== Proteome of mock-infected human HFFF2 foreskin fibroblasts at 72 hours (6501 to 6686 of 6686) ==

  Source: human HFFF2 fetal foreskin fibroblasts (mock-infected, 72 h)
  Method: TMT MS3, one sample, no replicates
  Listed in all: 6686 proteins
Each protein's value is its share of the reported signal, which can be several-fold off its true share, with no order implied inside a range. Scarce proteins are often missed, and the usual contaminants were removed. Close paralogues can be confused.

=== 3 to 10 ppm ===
symbol	protein name
ABHD5	1-acylglycerol-3-phosphate O-acyltransferase ABHD5
ABL2	Tyrosine-protein kinase ABL2
ADPRH	ADP-ribosylhydrolase ARH1
AFAP1L2	Actin filament-associated protein 1-like 2
ATF7	Cyclic AMP-dependent transcription factor ATF-7
ATPAF2	ATP synthase mitochondrial F1 complex assembly factor 2
AURKB	Aurora kinase B
B3GNT2	N-acetyllactosaminide beta-1,3-N-acetylglucosaminyltransferase 2
BAHD1	Bromo adjacent homology domain-containing 1 protein
BCOR	BCL-6 corepressor
BUB1	Mitotic checkpoint serine/threonine-protein kinase BUB1
C11orf96	Uncharacterized protein C11orf96
C15orf39	Uncharacterized protein C15orf39
CADM1	Cell adhesion molecule 1
CCDC8	Coiled-coil domain-containing protein 8
CCND3	G1/S-specific cyclin-D3
CDC6	Cell division control protein 6 homolog
CENPH	Centromere protein H
CERS1	Ceramide synthase 1
CHCHD10	Coiled-coil-helix-coiled-coil-helix domain-containing protein 10, mitochondrial
CHCHD5	Coiled-coil-helix-coiled-coil-helix domain-containing protein 5
CHTF18	Chromosome transmission fidelity protein 18 homolog
CHTF8	Chromosome transmission fidelity protein 8 homolog
CTNNBIP1	Beta-catenin-interacting protein 1
CUTC	Copper homeostasis protein cutC homolog
CYBA	Cytochrome b-245 light chain
DCAF16	DDB1- and CUL4-associated factor 16
DCP2	m7GpppN-mRNA hydrolase
DDX49	Probable ATP-dependent RNA helicase DDX49
DERPC	Decreased expression in renal and prostate cancer protein
DHX58	ATP-dependent RNA helicase DHX58
DNAJB9	DnaJ homolog subfamily B member 9
DSG2	Desmoglein-2
DTNA	Dystrobrevin alpha
FAM185A	Protein FAM185A
FBXO28	F-box only protein 28
FBXO7	F-box only protein 7
FERMT3	Fermitin family homolog 3
FGFR1OP2	FGFR1 oncogene partner 2
GAP43	Neuromodulin
GINM1	Glycoprotein integral membrane protein 1
GRAMD1B	Protein Aster-B
HECA	Headcase protein homolog
HMG20B	SWI/SNF-related matrix-associated actin-dependent regulator of chromatin subfamily E member 1-related
ING2	Inhibitor of growth protein 2
INO80B	INO80 complex subunit B
IRAK1	Interleukin-1 receptor-associated kinase 1
IRF7	Interferon regulatory factor 7
ISG20	Interferon-stimulated gene 20 kDa protein
ITPKB	Inositol-trisphosphate 3-kinase B
KLHL12	Kelch-like protein 12
LBH	Protein LBH
LENG9	Leukocyte receptor cluster member 9
LGALS9	Galectin-9
LPGAT1	Acyl-CoA:lysophosphatidylglycerol acyltransferase 1
MAP3K5	Mitogen-activated protein kinase kinase kinase 5
MAP3K6	Mitogen-activated protein kinase kinase kinase 6
MAPT	Microtubule-associated protein tau
MARCHF7	E3 ubiquitin-protein ligase MARCHF7
MARK1	Serine/threonine-protein kinase MARK1
MARS2	Methionine--tRNA ligase, mitochondrial
MBTPS1	Membrane-bound transcription factor site-1 protease
MKRN1	E3 ubiquitin-protein ligase makorin-1
MON1A	Vacuolar fusion protein MON1 homolog A
MTFP1	Mitochondrial fission process protein 1
MTG1	Mitochondrial ribosome-associated GTPase 1
NAA20	N-alpha-acetyltransferase 20
NATD1	Protein NATD1
NDOR1	NADPH-dependent diflavin oxidoreductase 1
NLRP1	NACHT, LRR and PYD domains-containing protein 1
NPTXR	Neuronal pentraxin receptor
NRDE2	Nuclear exosome regulator NRDE2
NSMCE4A	Non-structural maintenance of chromosomes element 4 homolog A
ORC4	Origin recognition complex subunit 4
PDE4A	3',5'-cyclic-AMP phosphodiesterase 4A
PHC3	Polyhomeotic-like protein 3
PIAS1	E3 SUMO-protein ligase PIAS1
PLEKHG3	Pleckstrin homology domain-containing family G member 3
PLEKHO1	Pleckstrin homology domain-containing family O member 1
POLD3	DNA polymerase delta subunit 3
POLR2D	DNA-directed RNA polymerase II subunit RPB4
POLR3F	DNA-directed RNA polymerase III subunit RPC6
PPIP5K1	Inositol hexakisphosphate and diphosphoinositol-pentakisphosphate kinase 1
PRG4	Proteoglycan 4
PSMG4	Proteasome assembly chaperone 4
PTOV1	Prostate tumor-overexpressed gene 1 protein
RAD51	DNA repair protein RAD51 homolog 1
RBM43	RNA-binding protein 43
RCAN1	Calcipressin-1
RNF126	E3 ubiquitin-protein ligase RNF126
RPP14	Ribonuclease P protein subunit p14
SNX25	Sorting nexin-25
SV2A	Synaptic vesicle glycoprotein 2A
TEX30	Testis-expressed protein 30
THAP12	52 kDa repressor of the inhibitor of the protein kinase
TLR2	Toll-like receptor 2
TMEM128	Transmembrane protein 128
TPD52	Tumor protein D52
TRAF4	TNF receptor-associated factor 4
TRIM68	E3 ubiquitin-protein ligase TRIM68
TSPAN14	Tetraspanin-14
TSR2	Pre-rRNA-processing protein TSR2 homolog
USP18	Ubl carboxyl-terminal hydrolase 18
VRK3	Serine/threonine-protein kinase VRK3
WRAP53	Telomerase Cajal body protein 1
WWP2	NEDD4-like E3 ubiquitin-protein ligase WWP2
XIRP1	Xin actin-binding repeat-containing protein 1
YJU2B	Probable splicing factor YJU2B
ZC3H8	Zinc finger CCCH domain-containing protein 8
ZNF644	Zinc finger protein 644
ZNF787	Zinc finger protein 787

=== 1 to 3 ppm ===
gene name	name
ARID3B	AT-rich interactive domain-containing protein 3B
ASB3	Ankyrin repeat and SOCS box protein 3
ATF1	Cyclic AMP-dependent transcription factor ATF-1
B4GALNT1	Beta-1,4 N-acetylgalactosaminyltransferase 1
BLZF1	Golgin-45
BMPR1A	Bone morphogenetic protein receptor type-1A
C2CD4C	C2 calcium-dependent domain-containing protein 4C
CCDC14	Coiled-coil domain-containing protein 14
CCNA2	Cyclin-A2
CDC25A	M-phase inducer phosphatase 1
CDS2	Phosphatidate cytidylyltransferase 2
CENPQ	Centromere protein Q
CHD7	Chromodomain-helicase-DNA-binding protein 7
CKAP2L	Cytoskeleton-associated protein 2-like
CLSTN3	Calsyntenin-3
COQ5	2-methoxy-6-polyprenyl-1,4-benzoquinol methylase, mitochondrial
CSPP1	Centrosome and spindle pole-associated protein 1
DDX60L	Probable ATP-dependent RNA helicase DDX60-like
FAM111B	Serine protease FAM111B
FAM8A1	Protein FAM8A1
FOSB	Protein FosB
GET1	Guided entry of tail-anchored proteins factor 1
GFOD2	Glucose-fructose oxidoreductase domain-containing protein 2
GINS4	DNA replication complex GINS protein SLD5
GON7	EKC/KEOPS complex subunit GON7
GPAM	Glycerol-3-phosphate acyltransferase 1, mitochondrial
HERC6	Probable E3 ubiquitin-protein ligase HERC6
HSPA12B	Heat shock 70 kDa protein 12B
IDO1	Indoleamine 2,3-dioxygenase 1
IRAK2	Interleukin-1 receptor-associated kinase-like 2
KANSL1	KAT8 regulatory NSL complex subunit 1
LRP8	Low-density lipoprotein receptor-related protein 8
MAFG	Transcription factor MafG
MCOLN1	Mucolipin-1
MLLT11	Protein AF1q
MLLT6	Protein AF-17
MMS22L	Protein MMS22-like
MND1	Meiotic nuclear division protein 1 homolog
MTG2	Mitochondrial ribosome-associated GTPase 2
NHSL1	NHS-like protein 1
NPAT	Protein NPAT
NR2C2AP	Nuclear receptor 2C2-associated protein
OAS1	2'-5'-oligoadenylate synthase 1
ODF2	Outer dense fiber protein 2
OR10G3	Olfactory receptor 10G3
ORC6	Origin recognition complex subunit 6
OSBP2	Oxysterol-binding protein 2
PHF20L1	PHD finger protein 20-like protein 1
RAD18	E3 ubiquitin-protein ligase RAD18
RASSF7	Ras association domain-containing protein 7
RFWD3	E3 ubiquitin-protein ligase RFWD3
RHBDD2	Rhomboid domain-containing protein 2
RSAD2	S-adenosylmethionine-dependent nucleotide dehydratase RSAD2
RSL24D1	Probable ribosome biogenesis protein RLP24
SKA3	Spindle and kinetochore-associated protein 3
SLC12A7	Solute carrier family 12 member 7
SNRNP48	U11/U12 small nuclear ribonucleoprotein 48 kDa protein
SORBS1	Sorbin and SH3 domain-containing protein 1
SPOP	Speckle-type POZ protein
STIL	SCL-interrupting locus protein
STX11	Syntaxin-11
TEPSIN	AP-4 complex accessory subunit Tepsin
TMEM62	Transmembrane protein 62
TRAF3IP2	E3 ubiquitin ligase TRAF3IP2
TRMT11	tRNA (guanine(10)-N(2))-methyltransferase TRMT11
TRUB2	Pseudouridylate synthase TRUB2, mitochondrial
TTC14	Tetratricopeptide repeat protein 14
TXNDC15	Thioredoxin domain-containing protein 15
UBN2	Ubinuclein-2
WDR87	WD repeat-containing protein 87
ZMIZ2	Zinc finger MIZ domain-containing protein 2
ZNF593	Zinc finger protein 593
ZNF618	Zinc finger protein 618
ZWINT	Outer kinetochore KNL1 complex subunit ZWINT

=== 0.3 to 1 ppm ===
symbol	protein
CDCA5	Sororin